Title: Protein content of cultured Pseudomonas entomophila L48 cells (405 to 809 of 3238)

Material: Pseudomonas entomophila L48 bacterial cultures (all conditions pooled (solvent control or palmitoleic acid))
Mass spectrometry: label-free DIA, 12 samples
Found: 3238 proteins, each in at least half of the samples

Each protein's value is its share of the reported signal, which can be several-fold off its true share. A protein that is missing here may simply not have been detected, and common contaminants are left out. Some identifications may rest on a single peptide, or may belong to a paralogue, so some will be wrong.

Putative oxidoreductase, short chain dehydrogenase/reductase family (PSEEN0676): 0.033%; Putative oxidoreductase, flavoprotein (PSEEN3555): 0.033%; Aminotransferase (tyrB-2): 0.033%; Bacterioferritin (bfrB): 0.033%; Bifunctional protein PutA (putA): 0.033%; Putative MaoC-like dehydratase (PSEEN4838): 0.033%; Putative glutathione S-transferase (PSEEN2733): 0.033%; Putative glucose dehydrogenase Gcd (PSEEN1170): 0.032%; Glutamate-pyruvate aminotransferase AlaA (PSEEN1583): 0.032%; 3-sulfinopropanoyl-CoA desulfinase (acdA): 0.032%; 3-octaprenyl-4-hydroxybenzoate carboxy-lyase-like Rift-related domain-containing protein (PSEEN2523): 0.032%; Curved DNA-binding protein (cbpA): 0.032%; 4-hydroxy-tetrahydrodipicolinate reductase (dapB): 0.031%; Alginate biosynthesis transcriptional regulatory protein AlgB (cbrB): 0.031%; Tol-Pal system protein TolQ (tolQ): 0.031%; Arginine/ornithine transport ATP-binding protein AotP (aotP-1): 0.031%; LPS-assembly protein LptD (lptD): 0.031%; Arginine biosynthesis bifunctional protein ArgJ (argJ): 0.031%; N-succinylarginine dihydrolase (astB): 0.031%; Acyl carrier protein (acpP): 0.031%; Putative alkylhydroperoxidase, AhpD domain protein (PSEEN1922): 0.031%; Carboxynorspermidine/carboxyspermidine decarboxylase (nspC): 0.031%; Formyltetrahydrofolate deformylase (purU): 0.03%; Uncharacterized protein (PSEEN0757): 0.03%; Glyceraldehyde-3-phosphate dehydrogenase (gap-1): 0.03%; GTPase Obg (obg): 0.03%; Putative carboxy-terminal protease for penicillin-binding protein 3 Prc (PSEEN1431): 0.03%; Putative zinc-containing alcohol dehydrogenase (PSEEN1511): 0.03%; Cys-tRNA(Pro)/Cys-tRNA(Cys) deacylase (PSEEN1199): 0.03%; Putative catabolite repression control protein Crc (PSEEN5437): 0.03%.
DUF883 domain-containing protein (PSEEN3763): 0.03%; 4-hydroxy-tetrahydrodipicolinate synthase (dapA): 0.03%; Electron transfer flavoprotein-ubiquinone oxidoreductase (PSEEN3660): 0.03%; ATP synthase epsilon chain (atpC): 0.03%; Phenazine biosynthesis protein, PhzC/F family (PSEEN3771): 0.03%; NADH-quinone oxidoreductase subunit I (nuoI): 0.03%; Glycerol-3-phosphate dehydrogenase (glpD): 0.029%; Periplasmic chaperone PpiD (PSEEN1872): 0.029%; Putative PhoH family protein (PSEEN4531): 0.029%; Bifunctional chorismate mutase/prephenate dehydratase (pheA): 0.029%; Protein-glutamate methylesterase/protein-glutamine glutaminase (cheB): 0.029%; Chemotaxis protein CheA (cheA): 0.029%; Chaperone protein DnaJ (dnaJ): 0.029%; Putative peptidase, M24 family protein (PSEEN3528): 0.029%; Carbonic anhydrase (cynT-2): 0.029%; 6-phosphogluconolactonase (pgl): 0.029%; Malate synthase G (glcB): 0.029%; Outer membrane protein assembly factor BamE (omlA): 0.029%; AMP nucleosidase (amn): 0.029%; Alginate biosynthesis protein AlgA (algA): 0.029%; Octaprenyl diphosphate synthase (ispB): 0.029%; Dihydroorotase, multifunctional complex type (pyrC'): 0.029%; Probable chromosome-partitioning protein ParB (spoOJ): 0.029%; Imelysin-like domain-containing protein (PSEEN1119): 0.029%; Aminoglycoside phosphotransferase domain-containing protein (PSEEN4716): 0.029%; 4-hydroxy-3-methylbut-2-en-1-yl diphosphate synthase (flavodoxin) (ispG): 0.029%; Polyphosphate kinase (ppk): 0.029%; Probable lipid kinase YegS-like (PSEEN3741): 0.029%; Putative glycosyltransferase (PSEEN1499): 0.028%; Elongation factor 4 (lepA): 0.028%.
Hydrolase isochorismatase hydrolase family (PSEEN0851): 0.028%; NADPH:quinone reductase (qor): 0.028%; Pyrimidine/purine nucleoside phosphorylase (ppnP): 0.028%; Biosynthetic arginine decarboxylase (speA): 0.028%; Putative small heat-shock protein IbpA (PSEEN1647): 0.028%; asparagine synthase (glutamine-hydrolyzing) (PSEEN5526): 0.028%; Putative oxidireductase (PSEEN1235): 0.028%; Acetyl-coenzyme A carboxylase carboxyl transferase subunit alpha (accA): 0.027%; Putative lipoprotein (PSEEN4499): 0.027%; Ribosome modulation factor (rmf): 0.027%; NH(3)-dependent NAD(+) synthetase (nadE): 0.027%; Putative glutathione S-transferase (PSEEN4475): 0.027%; N-succinylglutamate 5-semialdehyde dehydrogenase (astD): 0.027%; DUF945 domain-containing protein (PSEEN4072): 0.027%; Putative methyl-accepting chemotaxis transducer (PSEEN2039): 0.027%; tRNA pseudouridine synthase B (truB): 0.027%; Serine-pyruvate transaminase (PSEEN2741): 0.027%; Anthranilate synthase component 1 (trpE): 0.027%; Lon protease (lon-2): 0.027%; Thiol-specific antioxidant protein LsfA (lsfA): 0.027%; Glutamine synthetase (PSEEN2899): 0.027%; Multidrug/solvent efflux RND membrane fusion protein (ttgA): 0.027%; Putative nitroreductase (PSEEN4032): 0.027%; Outer membrane protein AlgE (algE): 0.027%; UDP-N-acetylmuramoyl-L-alanyl-D-glutamate--2,6-diaminopimelate ligase (murE): 0.026%; GDP-mannose 6-dehydrogenase (algD-2): 0.026%; Cell division topological specificity factor (minE): 0.026%; Transcriptional regulator Anr (anr): 0.026%; Acetyl-CoA acetyltransferase with thiolase domain FadAx (fadAx): 0.026%; Toluene tolerance protein Ttg2D (ttg2D): 0.026%.
Flagellar number regulator FleN (fleN): 0.026%; Signal peptidase I (lepB): 0.026%; AAA domain-containing protein (PSEEN3682): 0.026%; Putative peptidase M42 (PSEEN1467): 0.026%; Transcriptional regulator FleQ (fleQ): 0.026%; Toluene tolerance ABC transporter, periplasmic substrate-binding protein (ttg2C): 0.026%; Type VI secretion system contractile sheath small subunit (PSEEN0523): 0.026%; Gamma-glutamyl phosphate reductase (proA): 0.026%; Carbamoyltransferase, NodU family (PSEEN4996): 0.026%; GTP cyclohydrolase 1 (folE2): 0.025%; Putative glucose-6-phosphate 1-epimerase (PSEEN5476): 0.025%; UDP-N-acetylglucosamine 2-epimerase (non-hydrolyzing) (wecB): 0.025%; Poly(3-hydroxyalkanoate) polymerase 2 (phaC2): 0.025%; 3-oxoacyl-(Acyl-carrier-protein) synthase III (PSEEN3827): 0.025%; Putative lipoprotein LppC (PSEEN4496): 0.025%; CRM domain-containing protein (PSEEN0785): 0.025%; 2-dehydro-3-deoxy-phosphogluconate aldolase (eda): 0.024%; Methyltransferase type 11 domain-containing protein (PSEEN3116): 0.024%; Cobalamin biosynthesis protein CobW (cobW): 0.024%; Putative 3-oxoacyl-[acyl-carrier-protein] synthase III (PSEEN3967): 0.024%; Transcription elongation factor GreA (greA): 0.024%; GTP pyrophosphokinase (PSEEN1364): 0.024%; endopeptidase La (PSEEN0817): 0.024%; Uracil phosphoribosyltransferase (upp): 0.024%; Aldehyde dehydrogenase (aldH): 0.023%; Histidinol dehydrogenase (hisD): 0.023%; Putative non-ribosomal peptide synthetase (PSEEN2150): 0.023%; Arginine-ornithine antiporter (arcD): 0.023%; D-amino acid dehydrogenase (dadA): 0.023%; Acetolactate synthase (ilvI): 0.023%.
DUF1302 domain-containing protein (PSEEN0909): 0.023%; Putative AsmA protein (PSEEN5198): 0.023%; Translation initiation factor IF-1 (infA): 0.023%; Glutamate 5-kinase (proB): 0.023%; Glyoxalase (elbB): 0.023%; Universal stress protein (PSEEN3731): 0.023%; DUF5064 family protein (PSEEN4431): 0.022%; Phospho-2-dehydro-3-deoxyheptonate aldolase (aro): 0.022%; Putative transcriptional regulator, TetR family (PSEEN3720): 0.022%; AAA+ ATPase domain-containing protein (PSEEN1155): 0.022%; ADP/GDP-polyphosphate phosphotransferase (ppk2): 0.022%; Glutathione reductase (gor): 0.022%; YicC family protein (PSEEN5440): 0.022%; Protease HtpX (htpX): 0.022%; Methionine aminopeptidase (map): 0.022%; S-(hydroxymethyl)glutathione dehydrogenase (adhC-2): 0.022%; Macrolide efflux protein MacA (macA): 0.022%; D-alanyl-D-alanine carboxypeptidase (dacB): 0.022%; Putative oxidase, FAD-binding (PSEEN4983): 0.022%; Aromatic-amino-acid aminotransferase (phhC): 0.022%; Lipoprotein (PSEEN1960): 0.022%; Biotin carboxylase (accC-2): 0.022%; Peptide methionine sulfoxide reductase MsrA (msrA): 0.022%; Cyclopropane-fatty-acyl-phospholipid synthase (PSEEN5518): 0.022%; phosphoenolpyruvate--protein phosphotransferase (ptsP): 0.022%; Putative medium-chain-fatty-acid CoA ligase (PSEEN0908): 0.022%; Putative outer membrane autotransporter (PSEEN0968): 0.022%; Putative acetolactate synthase, catabolic (PSEEN1319): 0.022%; Isocitrate lyase (aceA): 0.022%; Phosphoenolpyruvate carboxylase (ppc): 0.021%.
L-lactate dehydrogenase (lldD): 0.021%; Integration host factor subunit alpha (ihfA): 0.021%; Ribosomal RNA small subunit methyltransferase A (rsmA): 0.021%; Histidinol-phosphate aminotransferase (hisC): 0.021%; Indole-3-glycerol phosphate synthase (trpC): 0.021%; Proline iminopeptidase (pip): 0.021%; Organic hydroperoxide resistance protein (ohr): 0.021%; Phosphoserine phosphatase (serB): 0.021%; UDP-glucose 4-epimerase (wbpV): 0.02%; Putative aspartyl/Asparaginyl beta-hydroxylase (PSEEN4012): 0.02%; Cytochrome bo(3) ubiquinol oxidase subunit 1 (cyoB): 0.02%; Putative oxidoreductase, short chain dehydrogenase/reductase family (PSEEN4911): 0.02%; Putative lipoprotein (PSEEN1874): 0.02%; UPF0250 protein PSEEN4821 (PSEEN4821): 0.02%; NADH-quinone oxidoreductase subunit A (nuoA): 0.02%; ATP-dependent protease subunit HslV (hslV): 0.02%; Formimidoylglutamate deiminase (PSEEN5100): 0.02%; Putative clavaminate synthase-like PvcA-like domain (PSEEN0964): 0.02%; Dihydroorotase (pyrC): 0.02%; N-acetyl-gamma-glutamyl-phosphate reductase (argC): 0.02%; Alanine racemase (alr): 0.02%; Glutamate synthase (gltB): 0.019%; Phospho-2-dehydro-3-deoxyheptonate aldolase (PSEEN1570): 0.019%; DUF3829 domain-containing protein (PSEEN2538): 0.019%; Ferric siderophore ABC transporter, periplasmic siderophore-binding protein bauB (bauB): 0.019%; Bifunctional protein HldE (hldE): 0.019%; Glycerol-3-phosphate dehydrogenase [NAD(P)+] (gpsA): 0.019%; CMP/dCMP-type deaminase domain-containing protein (PSEEN1634): 0.019%; UDP-N-acetylmuramoylalanine--D-glutamate ligase (murD): 0.019%; Spermidine/putrescine import ATP-binding protein PotA (potG): 0.019%.
Inactive transglutaminase fused to 7 transmembrane helices (PSEEN1899): 0.019%; Small-conductance mechanosensitive channel (PSEEN1748): 0.019%; 1-deoxy-D-xylulose 5-phosphate reductoisomerase (dxr): 0.019%; Outer membrane copper receptor OprC (oprC): 0.019%; Bifunctional protein FolD (folD): 0.019%; Methylenetetrahydrofolate reductase (metF): 0.019%; histidine kinase (PSEEN3205): 0.019%; Oxygen-dependent coproporphyrinogen-III oxidase (hemF): 0.019%; Multidrug/solvent efflux outer membrane protein TtgC, RND family (ttgC): 0.019%; O-antigen chain length regulator protein (Wzz) (wzz): 0.019%; Putative oxidoreductase, short-chain dehydrogenase/reductase family (PSEEN1557): 0.019%; Poly(3-hydroxyalkanoate) polymerase 1 (phaC1): 0.019%; Response regulator GacA (gacA): 0.019%; Putative Acetoacetyl-CoA thiolase (PSEEN3197): 0.019%; Alginate biosynthesis transcriptional activator (algZ): 0.019%; Lipopolysaccharide export system ATP-binding protein LptB (PSEEN1094): 0.019%; SH3b domain-containing protein (PSEEN1937): 0.019%; Putative amino acid ABC transporter, periplasmic amino acid-binding protein (PSEEN5258): 0.019%; Putative oxidoreductase, zinc-binding alcohol dehydrogenase (PSEEN0727): 0.019%; ADP compounds hydrolase nudE (nudE): 0.019%; Arginine succinyltransferase (aruF): 0.019%; Thiazole synthase (thiG): 0.019%; GmrSD restriction endonucleases N-terminal domain-containing protein (PSEEN5223): 0.019%; Ribonuclease R (rnr): 0.019%; TenA family transcriptional regulator (PSEEN1481): 0.019%; Putative lipoprotein (PSEEN4975): 0.019%; Long-chain-fatty-acid--CoA ligase (fadD): 0.019%; HDOD domain-containing protein (PSEEN5456): 0.019%; 33 kDa chaperonin (hslO): 0.018%; Thymidylate synthase (thyA): 0.018%.
Glucans biosynthesis glucosyltransferase H (opgH): 0.018%; Putative acetyl-CoA acetyltransferase (PSEEN0664): 0.018%; DUF4377 domain-containing protein (PSEEN3175): 0.018%; Phosphogluconate dehydratase (edd): 0.018%; Magnesium and cobalt efflux protein CorC (corC): 0.018%; Phosphatidylserine decarboxylase proenzyme (psd): 0.018%; D-alanine--D-alanine ligase (ddl): 0.018%; UvrABC system protein A (uvrA): 0.018%; Putative oxidoreductase, short chain dehydrogenase/reductase family (PSEEN0663): 0.018%; tRNA uridine 5-carboxymethylaminomethyl modification enzyme MnmG (mnmG): 0.018%; Pantothenate synthetase (panC): 0.018%; GTPase Era (era): 0.018%; Tellurite resistance TerB family protein (PSEEN1243): 0.018%; Putative oxidoreductase, short-chain dehydrogenase/reductase family (PSEEN2589): 0.018%; Folate-binding protein (PSEEN4300): 0.018%; Flagellar motor switch protein FliM (fliM): 0.018%; Lipopolysaccharide export system protein LptA (lptA): 0.018%; Lipopolysaccharide heptosyltransferase 1 (rfaC): 0.017%; Putative electron transport protein, Sco1/SenC family (PSEEN0065): 0.017%; Queuine tRNA-ribosyltransferase (tgt): 0.017%; Uroporphyrinogen decarboxylase (hemE): 0.017%; Putative oxidoreductase, short-chain dehydrogenase/reductase family (PSEEN4636): 0.017%; ABC-type transport auxiliary lipoprotein component domain-containing protein (PSEEN4964): 0.017%; Putative type I toxin efflux ATP-binding protein (PSEEN0144): 0.017%; Putative dTDP-glucose-4,6-dehydratase/UDP-glucose 4-epimerase WbpM (PSEEN1506): 0.017%; UDP-N-acetylmuramate--L-alanine ligase (murC): 0.017%; Peptidase U62 TldD (tldD): 0.017%; Coproporphyrinogen-III oxidase (hemN): 0.017%; Putative peptidase, TldD/PmbA family (PSEEN5005): 0.017%; 2,5-diketo-D-gluconate reductase B (dkgB): 0.017%.
Lipoprotein (PSEEN2272): 0.017%; Putative acetyltransferase, GNAT family (PSEEN0630): 0.017%; Aspartate carbamoyltransferase catalytic subunit (pyrB): 0.017%; Putative Zinc-dependent peptidase, M48 family (PSEEN0904): 0.017%; Aminotransferase, class III (PSEEN5296): 0.017%; Ditrans,polycis-undecaprenyl-diphosphate synthase ((2E,6E)-farnesyl-diphosphate specific) (uppS): 0.017%; Putative tautomerase (PSEEN3286): 0.017%; D-serine/D-alanine/glycine transport protein (cycA): 0.017%; NADH-quinone oxidoreductase subunit M (nuoM): 0.017%; dTDP-glucose 4,6-dehydratase (rmlB): 0.017%; Oxygen-dependent choline dehydrogenase (betA): 0.017%; O-succinylhomoserine sulfhydrylase (metZ): 0.017%; 8-oxo-dGTP diphosphatase (PSEEN4474): 0.017%; Signal recognition particle protein (ffh): 0.016%; asparagine synthase (glutamine-hydrolyzing) (PSEEN1469): 0.016%; Geranylgeranyl transferase type II subunit beta (PSEEN4746): 0.016%; Putative quinone oxidoreductase (PSEEN2630): 0.016%; Membrane fusion protein (MFP) family protein (PSEEN0145): 0.016%; Putative thioredoxin (PSEEN1355): 0.016%; L-threonine aldolase (ltaE): 0.016%; Porphobilinogen deaminase (hemC): 0.016%; Glutathione synthetase (gshB): 0.016%; Arabinose 5-phosphate isomerase (PSEEN1098): 0.016%; Ubiquinone biosynthesis O-methyltransferase (ubiG): 0.016%; Uncharacterized protein (PSEEN3683): 0.016%; SPOR domain-containing protein (PSEEN0322): 0.016%; Putative D-isomer specific 2-hydroxyacid dehydrogenase (PSEEN4562): 0.016%; VOC domain-containing protein (PSEEN2957): 0.016%; Putative glycosyltransferase (PSEEN3829): 0.016%; Adenosylmethionine-8-amino-7-oxononanoate aminotransferase (bioA): 0.016%.
Iron-sulfur cluster carrier protein (PSEEN1221): 0.016%; Phosphotyrosine protein phosphatase I domain-containing protein (PSEEN3597): 0.016%, seen in 7 of 12; Putative glutathione S-transferase (PSEEN5356): 0.016%; Putative transcriptional regulator, TetR family (PSEEN1629): 0.016%; Probable nicotinate-nucleotide pyrophosphorylase [carboxylating] (nadC): 0.016%; 3-deoxy-manno-octulosonate cytidylyltransferase (kdsB): 0.016%; Lipid A deacylase (PSEEN2891): 0.016%; Putative iron-sulfur cluster-binding protein (PSEEN2987): 0.016%; UDP-3-O-acylglucosamine N-acyltransferase (lpxD): 0.015%; serine O-acetyltransferase (srpH): 0.015%; 1,4-alpha-glucan branching enzyme GlgB (glgB): 0.015%; Putative aminotransferase (PSEEN1026): 0.015%; 2-hydroxymuconate tautomerase (PSEEN4760): 0.015%; Cytochrome b (petB): 0.015%; tRNA uridine(34) hydroxylase (trhO): 0.015%; 3-hydroxyacyl-[acyl-carrier-protein] dehydratase FabZ (fabZ): 0.015%; 1-(5-phosphoribosyl)-5-[(5-phosphoribosylamino)methylideneamino] imidazole-4-carboxamide isomerase (hisA): 0.015%; Protein-export membrane protein SecF (secF): 0.015%; Putative acetyltransferase, GNAT family (PSEEN5493): 0.015%; FixH family protein (PSEEN1797): 0.015%; UDP-N-acetylglucosamine--N-acetylmuramyl-(pentapeptide) pyrophosphoryl-undecaprenol N-acetylglucosamine transferase (murG): 0.015%; Stringent starvation protein A (sspA): 0.015%; Tol-Pal system protein TolR (tolR): 0.015%; Ribulose-phosphate 3-epimerase (rpe): 0.015%; Tryptophan synthase beta chain (trpB): 0.015%; DNA ligase (ligA): 0.015%; NADH-quinone oxidoreductase subunit B (nuoB): 0.015%; Exopolyphosphatase (ppx): 0.015%; Periplasmic cytochrome c-type biogenesis protein CcmF (ccmF): 0.015%; NADH-quinone oxidoreductase subunit H (nuoH): 0.015%.
ATP synthase subunit delta (atpH): 0.015%; Catalase (katB): 0.015%; Thymidylate kinase (tmk): 0.015%; Chemotaxis protein CheY (cheY): 0.015%; Putative glutamine synthetase (PSEEN5297): 0.015%; DUF3618 domain-containing protein (PSEEN3765): 0.015%; Imidazolonepropionase (hutI): 0.015%; Alpha-1,4 glucan phosphorylase (glgP): 0.014%; DUF2058 domain-containing protein (PSEEN1366): 0.014%; Flagellar assembly protein FliH (fliH): 0.014%; Non-heme chloroperoxidase (cpo): 0.014%; Putative lipoprotein (PSEEN5449): 0.014%; Peptide chain release factor 3 (prfC): 0.014%; Diaminopimelate decarboxylase (lysA-2): 0.014%; Uncharacterized protein (PSEEN2168): 0.014%; Efflux pump membrane transporter (ttgB): 0.014%; Cytochrome c-type biogenesis protein CycH (cycH): 0.014%; Putative exopolysaccharide biosynthesis related tyrosine-protein kinase (PSEEN2946): 0.014%; Putative non-ribosomal peptide synthetase, terminal component (PSEEN3044): 0.014%; Putative glutamine synthetase (PSEEN5299): 0.014%; 1-deoxy-D-xylulose-5-phosphate synthase (dxs): 0.014%; Putative acetyl transferase, GNAT family (PSEEN2196): 0.014%; LysM domain-containing protein (PSEEN1688): 0.014%; Putative multidrug efflux RND transporter (PSEEN4757): 0.014%; Putative hydrolase, MutT/nudix family (PSEEN2524): 0.014%; Putative amidase (PSEEN2010): 0.014%; Pyridoxine 5'-phosphate synthase (pdxJ): 0.014%; Chorismate synthase (aroC): 0.014%; Putative glycosyl hydrolase GlgX (PSEEN2049): 0.014%; Dihydropteroate synthase (folP): 0.014%.
Orotate phosphoribosyltransferase (pyrE): 0.014%; tRNA-specific 2-thiouridylase MnmA (mnmA): 0.014%; Putative outer membrane protein, OmpA family (PSEEN1231): 0.014%; Protein phosphatase CheZ (cheZ): 0.014%; Putative glycerophosphoryl diester phosphodiesterase (PSEEN3710): 0.014%; Putative luciferase-like monooxygenase (PSEEN4761): 0.014%; Malonyl CoA-acyl carrier protein transacylase (fabD): 0.014%; Putative zinc-dependent peptidase, M16 family (PSEEN0299): 0.014%; Putative sigma-54 dependent transcriptional regulator (PSEEN2820): 0.014%; Peptidoglycan D,D-transpeptidase FtsI (ftsI): 0.013%; Flagellar protein FliL (fliL): 0.013%; Methionine synthase (metH): 0.013%; Betaine aldehyde dehydrogenase (betB): 0.013%; Ribosomal RNA small subunit methyltransferase H (rsmH): 0.013%; fumarylacetoacetase (fah): 0.013%; Type VI secretion system tip protein VgrG (PSEEN5275): 0.013%; Putative uroporphyrin-III C-methyltransferase HemX (PSEEN5351): 0.013%; L-threonine dehydratase (ilvA-2): 0.013%; Putative methyl-accepting chemotaxis protein (PSEEN3542): 0.013%; Putative acetyl-CoA hydrolase/transferase (PSEEN0113): 0.013%; Peptidyl-prolyl cis-trans isomerase (PSEEN0918): 0.013%; Putative carbamoyltransferase, NodU family (PSEEN2018): 0.013%; Glycosyl transferase family 28 C-terminal domain-containing protein (PSEEN4747): 0.013%; Putative transcriptional regulator, GntR family (PSEEN2988): 0.013%; 3-oxoadipate CoA-transferase (lpsI): 0.013%; Type VI secretion system membrane subunit TssM (PSEEN0535): 0.013%; 3-dehydroquinate synthase (aroB): 0.013%; tRNA N6-adenosine threonylcarbamoyltransferase (tsaD): 0.013%; Pyrroline-5-carboxylate reductase (proC): 0.013%; NADPH-dependent 7-cyano-7-deazaguanine reductase (queF): 0.013%.
Putative endoribonuclease, L-PSP family (PSEEN2383): 0.013%; Alpha-2-macroglobulin (PSEEN4844): 0.013%; Phosphopantetheine adenylyltransferase (coaD): 0.013%; L-seryl-tRNA(Sec) selenium transferase (selA): 0.013%; Oxaloacetate decarboxylase (PSEEN4356): 0.013%; Pseudouridine synthase (rluB): 0.013%; Ribosome maturation factor RimP (rimP): 0.013%; Ribonuclease 3 (rnc): 0.013%; Putative dipeptidase (PSEEN0172): 0.013%; Putative thiosulfate sulfurtransferase (Rhodanese-like protein) (PSEEN0295): 0.013%; Flagellar motor switch protein FliN (fliN): 0.012%; DUF748 domain-containing protein (PSEEN4740): 0.012%; S-(hydroxymethyl)glutathione dehydrogenase (adhC-1): 0.012%; DUF469 domain-containing protein (PSEEN3769): 0.012%; Maltokinase (PSEEN2045): 0.012%; DUF1329 domain-containing protein (PSEEN0910): 0.012%; Lipoprotein YgdI/YgdR-like SH3-like domain-containing protein (PSEEN3747): 0.012%; Putative oxidoreductase, short chain dehydrogenase/reductase family (PSEEN1482): 0.012%; Putative transcriptional regulator, LysR family (PSEEN2629): 0.012%; DUF3050 domain-containing protein (PSEEN0134): 0.012%; Peptidase U62 TldE (pmbA): 0.012%; Cysteine--tRNA ligase (cysS): 0.012%; Alginate biosynthesis transcriptional regulatory protein AlgB (algB): 0.012%; Intermembrane phospholipid transport system ATP-binding protein MlaF (ttg2A): 0.012%; ATP-binding protein Uup (uup): 0.012%; Probable ATP-binding protein YbiT (PSEEN3176): 0.012%; 2-octaprenyl-3-methyl-6-methoxy-1,4-benzoquinol hydroxylase (ubiF): 0.012%; Type I efflux secretion system outer membrane protein, TolC (tolC): 0.012%; Chaperone protein HscA homolog (hscA): 0.012%; Guanylate kinase (gmk): 0.012%.
Siroheme synthase (cysG): 0.012%; Putative cold shock protein (PSEEN4100): 0.012%; RNA polymerase-associated protein RapA (rapA): 0.012%; PilZ domain-containing protein (PSEEN3698): 0.012%; 3-isopropylmalate dehydrogenase (leuB): 0.012%; Glucokinase (glk): 0.012%; Putative peptidase, M23/M37 family (PSEEN0463): 0.012%; DNA topoisomerase 4 subunit B (parE): 0.012%; Putative DNA-binding response regulator, LuxR family (PSEEN0653): 0.012%; Flagellar brake protein YcgR (PSEEN3849): 0.012%; Bifunctional glutamine synthetase adenylyltransferase/adenylyl-removing enzyme (glnE): 0.012%; Tetratricopeptide repeat protein (PSEEN0860): 0.012%; Tryptophan synthase alpha chain (trpA): 0.012%; Putative transcriptional regulator, AsnC family (PSEEN4796): 0.012%; SelT/SelW/SelH family protein (PSEEN3919): 0.012%.